## Homo sapiens EHD3, EH domain-containing protein 3 (entries 1 to 250 of 500)

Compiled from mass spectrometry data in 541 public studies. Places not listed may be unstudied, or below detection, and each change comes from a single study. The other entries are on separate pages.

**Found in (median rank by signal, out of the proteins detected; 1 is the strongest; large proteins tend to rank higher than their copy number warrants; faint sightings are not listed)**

platelets: #69 of 3100 (7 studies, 52 to 260)
glomerulus: #58 of 1600 (6 studies, 29 to 150)
premotor cortex: #91 of 3700 (1 study)
blood platelets: #150 of 2600 (4 studies, 120 to 190)
glomeruli: #120 of 1200 (4 studies, 65 to 130)
temporal cortex: #310 of 4800 (2 studies, 280 to 330)
blood neutrophils: #330 of 4300 (4 studies, 200 to 1200)
umbilical vein endothelial cells: #390 of 5600 (2 studies, 280 to 490)
cerebral cortex: #410 of 5500 (5 studies, 230 to 800)
HFFF-TERT fibroblasts (Homo sapiens with human cytomegalovirus): #430 of 5800 (1 study)
middle temporal gyrus: #320 of 3200 (1 study)
pheochromocytoma cells: #360 of 3600 (1 study)
HFF-1 cells (Homo sapiens with Monkeypox virus): #330 of 3000 (1 study)
sensorimotor cortex: #360 of 3200 (1 study)
iPSC-derived microglia: #490 of 5000 (2 studies, 400 to 580)
frontal cortex: #410 of 3500 (6 studies, 180 to 760)
femoral artery: #440 of 3600 (1 study)
blood: #440 of 3400 (1 study)
hippocampus: #490 of 4100 (4 studies, 370 to 890)
BJ fibroblasts: #380 of 2500 (1 study)
mitral valve: #420 of 3000 (1 study)
entorhinal cortex: #580 of 4800 (1 study)
blood serum: #260 of 920 (2 studies, 170 to 340)
right atrial appendage: #540 of 3900 (1 study)
brain: #490 of 3200 (6 studies, 160 to 860)
urinary bladder: #620 of 4600 (1 study)
prefrontal cortex: #380 of 1600 (3 studies, 340 to 590)
temporal lobe: #580 of 3800 (1 study)
BT-474 cells: #850 of 8000 (2 studies, 740 to 960)
dorsolateral prefrontal cortex: #510 of 2800 (1 study)
SK-N-SH cells (Homo sapiens with Severe acute respiratory syndrome coronavirus 2): #650 of 4600 (1 study)
amygdala: #400 of 1700 (1 study)
HT-29 cells: #990 of 9400 (2 studies, 670 to 1300)
glioblastoma tumor: #580 of 3100 (1 study)
fibroblasts (Homo sapiens with Murine respirovirus): #890 of 7300 (1 study)
peripheral blood mononuclear cells: #830 of 6100 (4 studies, 180 to 3300)
motor cortex: #600 of 3000 (1 study)
occipital cortex: #700 of 3800 (1 study)
MCF10A cells: #1000 of 7300 (3 studies, 880 to 4300)
parietal cortex: #720 of 3700 (1 study)
dentate gyrus: #840 of 4900 (1 study)
brain microvascular endothelial cells: #820 of 4500 (4 studies, 610 to 1000)
AGS cells: #890 of 5300 (3 studies, 710 to 1200)
left atrial appendage: #590 of 2200 (1 study)
CA1 region of hippocampus: #920 of 5300 (1 study)
fibroblasts: #950 of 5700 (4 studies, 740 to 2800)
white matter: #640 of 2600 (5 studies, 290 to 830)
menstrual blood-derived mesenchymal stem cells: #460 of 1300 (1 study)
BJ-5ta cells: #1000 of 6400 (1 study)
HFFF-TERT fibroblasts: #1100 of 6900 (2 studies, 990 to 1200)
left ventricle myocardium: #710 of 2700 (2 studies, 390 to 1000)
HFFF-TERT fibroblasts (Homo sapiens with Vaccinia virus): #1100 of 6900 (2 studies, 1100 to 1200)
HFF-1 cells: #940 of 4700 (4 studies, 320 to 2200)
perirhinal cortex: #980 of 4900 (1 study)
liver: #980 of 4700 (19 studies, middle half 790 to 1200)
olfactory bulb: #780 of 3000 (2 studies, 470 to 1100)
occipital artery: #920 of 4200 (1 study)
head and neck squamous cell carcinoma tumor: #1400 of 9200 (1 study)
HUVEC: #1400 of 8900 (2 studies, 490 to 2200)
leukocytes: #430 of 880 (1 study)
infrarenal aorta: #700 of 2300 (1 study)
Panc-1 cells: #1300 of 7800 (3 studies, 770 to 5000)
HCA2 fibroblasts: #660 of 2000 (1 study)
hCMEC/D3 cells: #1100 of 5500 (2 studies, 920 to 1300)
thrombus: #620 of 1800 (2 studies, 600 to 650)
glioblastoma: #1400 of 8300 (2 studies, 520 to 2200)
dermal fibroblasts: #1100 of 5700 (8 studies, middle half 770 to 1500)
MV4-11 cells: #1200 of 6000 (2 studies, 780 to 1600)
articular chondrocytes: #1400 of 7200 (1 study)
thoracic aorta: #1300 of 6800 (1 study)
interventricular septum: #1200 of 5400 (1 study)
brainstem: #1000 of 4000 (1 study)
olfactory neuroepithelial cells: #890 of 2900 (1 study)
right atrium: #1200 of 5200 (2 studies, 1100 to 1300)
heart left ventricle: #1100 of 4300 (4 studies, 560 to 2000)
cerebellum: #1000 of 3700 (5 studies, 750 to 1300)
left atrium: #1200 of 5300 (1 study)
iPSC-derived macrophages: #1400 of 6400 (2 studies, 1300 to 1400)
endothelial cells: #550 of 1000 (1 study)
EA.hy926 cells: #1500 of 7900 (2 studies, 320 to 2800)
placenta: #890 of 2500 (1 study)
heart: #930 of 2800 (5 studies, 390 to 1500)
skeletal muscle: #1200 of 4400 (4 studies, 810 to 3100)
chronic lymphocytic leukemia cells: #1100 of 3600 (2 studies, 570 to 1600)
left ventricle: #1300 of 5000 (5 studies, 480 to 1800)
colorectal tumor: #1600 of 8000 (2 studies, 1300 to 2000)
chorionic villi: #710 of 1500 (1 study)
lymphoma cell lines: #1800 of 9100 (1 study)
hippocampal graft (Homo sapiens with Mus musculus): #1600 of 7600 (1 study)
gingival fibroblasts (Homo sapiens with Human alphaherpesvirus 1): #1300 of 5200 (1 study)
carotid atherosclerotic plaque: #1000 of 3000 (2 studies, 160 to 1900)
ARPE-19 cells: #1500 of 6600 (2 studies, 930 to 2100)
cultured adipocytes: #1500 of 6000 (1 study)
T cells: #1300 of 4700 (2 studies, 1100 to 1600)
mural thrombus: #810 of 1700 (1 study)
liver sinusoidal endothelial cells: #1600 of 6800 (1 study)
cholangiocytes: #1700 of 7500 (1 study)
kidney tubulointerstitium: #1600 of 6800 (1 study)
kidney cortex: #1400 of 4600 (2 studies)
fibroblasts (Homo sapiens with human cytomegalovirus): #1700 of 6600 (1 study)
iPSC-derived astrocytes: #1700 of 6900 (3 studies, 1500 to 4600)
adrenal gland: #1600 of 6300 (3 studies, 1400 to 2200)
kidney: #1300 of 3900 (5 studies, 710 to 2100)
CD4+ T cells: #1800 of 7700 (2 studies, 960 to 2700)
HFF-1 cells (Homo sapiens with Human betaherpesvirus 5): #1500 of 5100 (1 study)
HFFF-TERT fibroblasts (Homo sapiens with Human betaherpesvirus 5): #1800 of 7000 (2 studies, 1100 to 2400)
spleen: #1200 of 3200 (1 study)
iPSC-derived cardiomyocytes: #1700 of 6200 (5 studies, 1100 to 6400)
substantia nigra: #1500 of 5000 (2 studies, 640 to 2400)
kidney tubules: #1500 of 5000 (1 study)
leukemic stem/progenitor cells: #1900 of 7800 (1 study)
MDA-MB-231 cells: #1700 of 6000 (8 studies, middle half 1200 to 2800)
cerebellar cortex: #860 of 1500 (1 study)
HEL92.1.7 cells: #1700 of 5800 (1 study)
midbrain organoids: #1800 of 6300 (1 study)
lentoid bodies: #2100 of 8700 (1 study)
myocardium: #1200 of 2800 (1 study)
Burkitt lymphoma tumor: #1600 of 4900 (1 study)
mobilized peripheral blood CD34+ cells: #2100 of 8300 (1 study)
meibomian gland carcinoma cells: #1400 of 3800 (1 study)
adrenal medulla: #1100 of 2400 (1 study)
OCI-AML3 cells: #1300 of 2900 (1 study)
iPSC-derived cortical neurons: #1700 of 5500 (2 studies, 980 to 2500)
Purkinje cells: #1400 of 3400 (1 study)
meninges: #1200 of 2400 (1 study)
tear fluid: #1300 of 3000 (5 studies, 760 to 2100)
pancreatic β-like cell spheroids: #1200 of 2400 (1 study)
iPSC-derived cardioids: #1600 of 4600 (1 study)
CD4+CCR6+ T cells: #1700 of 5000 (1 study)
cardiac organoids: #2000 of 6600 (1 study)
hTERT-BJ-5ta fibroblasts: #1200 of 2300 (1 study)
liver endothelial cells: #2300 of 8400 (1 study)
cartilage chondrocytes: #1400 of 3100 (1 study)
colon: #1200 of 2300 (3 studies, 820 to 2600)
high-grade glioma: #1500 of 3500 (2 studies, 1400 to 1500)
blood outgrowth endothelial cells: #2300 of 8300 (1 study)
foreskin fibroblasts: #1400 of 3000 (3 studies, 800 to 1700)
right ventricle myocardium: #1300 of 2600 (1 study)
iPSC-derived neurons: #2100 of 6800 (2 studies, 1700 to 2500)
lung tumor: #2100 of 6800 (2 studies, 390 to 3800)
monocytes: #1400 of 3000 (1 study)
SW1463 cells: #2400 of 8600 (1 study)
HepG2 cells: #2400 of 7900 (6 studies, 880 to 5100)
trophectoderm-like cells: #2500 of 8600 (1 study)
cardiac fibroblasts: #1700 of 3900 (1 study)
temporal artery: #1700 of 4200 (1 study)
Tig120 fibroblasts: #1600 of 3500 (1 study)
ocular surface: #1100 of 1600 (1 study)
lung: #1600 of 3400 (7 studies, 270 to 3600)
retina: #1800 of 4100 (2 studies, 1400 to 2100)
Flp-In T-REx 293 cells: #2500 of 8300 (1 study)
hTERT RPE-1 cells: #2400 of 7100 (3 studies, 2200 to 3700)
Huh1 cells: #2100 of 5900 (2 studies, 1800 to 2500)
trigeminal ganglion: #1300 of 2300 (1 study)
endometrium: #1800 of 4000 (1 study)
paraganglioma: #1700 of 3500 (1 study)
bone marrow mesenchymal stem cells: #2100 of 5500 (2 studies, 1700 to 2500)
skin fibroblasts: #1900 of 4300 (8 studies, middle half 1300 to 2400)
esophageal epithelium: #1400 of 2500 (1 study)
Ramos cells: #2400 of 6600 (1 study)
hepatic stellate cells: #2400 of 6400 (1 study)
pancreatic stroma: #2200 of 5300 (1 study)
stem cell-derived cardiomyocyte aggregates: #1900 of 4000 (1 study)
exocrine pancreas parenchyma: #2300 of 5900 (1 study)
bone marrow mesenchymal stromal cells: #2100 of 4800 (2 studies)
retinal pigment epithelium: #2600 of 7100 (1 study)
cortical organoids: #2100 of 4900 (3 studies, 1900 to 2200)
iPSC-derived dopaminergic neurons: #2900 of 8800 (1 study)
craniopharyngioma: #1800 of 3600 (1 study)
skin: #1700 of 3000 (3 studies, 1500 to 2800)
MCF7 cells: #2500 of 6700 (6 studies, 1000 to 5300)
medulla oblongata: #1700 of 2900 (1 study)
RCC4 cells: #2500 of 6300 (1 study)
induced neurons: #2700 of 7600 (3 studies, 1700 to 3700)
organotypic epidermis: #2500 of 6700 (1 study)
HFFF2 cells: #2500 of 6700 (1 study)
esophagus: #1800 of 3400 (3 studies, 1200 to 2800)
synovial fibroblasts: #2500 of 6000 (1 study)
coronary artery smooth muscle cells: #1900 of 3600 (2 studies, 1700 to 2100)
prostate: #1600 of 2500 (1 study)
mesangial cells: #2700 of 6800 (1 study)
carotid artery: #1500 of 2200 (1 study)
Kasumi-1 cells: #1800 of 3000 (1 study)
ovary: #2000 of 3600 (2 studies, 760 to 3200)
A375 cells: #2600 of 6000 (12 studies, middle half 1900 to 3700)
MRC-5 cells: #2600 of 5900 (1 study)
iPSC-derived midbrain dopaminergic neurons: #2700 of 6800 (2 studies, 2400 to 3000)
bone marrow plasma cells: #1800 of 2800 (1 study)
MRC-5 cells (Homo sapiens with Simian adenovirus Y25 with Severe acute respiratory syndrome coronavirus 2): #2600 of 5900 (1 study)
trophectoderm stem cells: #1800 of 3000 (1 study)
MD55A3 cells: #3000 of 7700 (1 study)
renal proximal tubular epithelial cells (Homo sapiens with BK polyomavirus): #3000 of 7500 (1 study)
anterior lens capsule: #2500 of 5500 (1 study)
HL-60 cells: #2600 of 5700 (1 study)
dental pulp stem cells: #2300 of 4400 (1 study)
A549 cells: #3000 of 7300 (15 studies, middle half 2300 to 4100)
SH-SY5Y cells: #3000 of 7500 (11 studies, middle half 2700 to 3800)
tonsil: #2100 of 3600 (2 studies, 920 to 3200)
A375R cells: #2600 of 5600 (1 study)
kidney tubular epithelial cells: #3400 of 9200 (1 study)
mesenchymal stem cells: #3000 of 7500 (1 study)
cerebral organoids: #3000 of 7200 (4 studies, 2900 to 4800)
SEM cells: #3200 of 8100 (1 study)
medulloblastoma: #3100 of 7700 (2 studies, 2100 to 4100)
cardiac endothelial cells: #3300 of 8400 (1 study)
H1299 cells: #2700 of 5700 (2 studies, 2300 to 3100)
bile duct: #2400 of 4600 (1 study)
skull: #2600 of 5100 (1 study)
fibroblasts (Homo sapiens with Human betaherpesvirus 5): #3000 of 6900 (1 study)
renal proximal tubular epithelial cells: #3200 of 7500 (1 study)
induced pluripotent stem cells: #3200 of 7800 (7 studies, 2000 to 6000)
Hs 578T cells: #2800 of 5600 (2 studies, 1700 to 3800)
placental villi (Homo sapiens with Zika virus): #2100 of 3200 (1 study)
A2780 cells: #3300 of 7600 (2 studies, 3200 to 3400)
MIA PaCa-2 cells: #3500 of 8600 (1 study)
urothelial cells (Homo sapiens with BK polyomavirus): #3300 of 7500 (1 study)
CD34+ bone marrow cells: #2400 of 4100 (1 study)
placental villi: #2200 of 3200 (1 study)
Caco-2 cells: #2800 of 5200 (1 study)
SaOS-2 cells: #3300 of 7000 (1 study)
aortic endothelial cells: #3600 of 8600 (1 study)
RPE1 cells: #2700 of 4600 (3 studies, 1600 to 2700)
valve interstitial cells: #3400 of 7600 (1 study)
skin organoid epidermis: #3400 of 7100 (1 study)
vertebra: #3000 of 5700 (1 study)
BT-549 cells: #3500 of 7500 (1 study)
aortic valve: #2500 of 3800 (1 study)
osteoblasts: #3500 of 7100 (1 study)
HMC3 cells: #3700 of 8100 (2 studies, 2100 to 5400)
pelvis: #3100 of 5400 (1 study)
urothelial cells: #3600 of 7500 (1 study)
Flp-In 293 cells: #3700 of 7700 (1 study)
giant cell tumor of bone cells: #3500 of 7000 (1 study)
embryonic stem cells: #4000 of 9000 (3 studies, 3600 to 4500)
kidney endothelial cells: #3900 of 8500 (1 study)
HEL cells: #3200 of 5500 (1 study)
NBL-S cells: #2700 of 3900 (1 study)
1BR3-hTERT cells: #3700 of 7400 (1 study)
brain endothelial cells: #4000 of 8500 (1 study)
U2OS cells: #3900 of 7800 (6 studies, 910 to 4700)
KCNR cells: #4100 of 8700 (1 study)
bronchoalveolar lavage fluid: #3000 of 4600 (1 study)
liver metastasis: #3700 of 7000 (1 study)
SK-MEL-147 cells: #4000 of 8000 (1 study)
differentiated neural progenitor cells: #3500 of 5900 (1 study)
osteosarcoma cells: #3800 of 7100 (1 study)
LP-1 cells: #4100 of 8100 (1 study)
medulloblastoma tumor: #4100 of 8300 (1 study)
pancreatic tumor: #4200 of 8200 (2 studies, 3600 to 4700)
HEK293 Flp-In cells: #4200 of 8400 (1 study)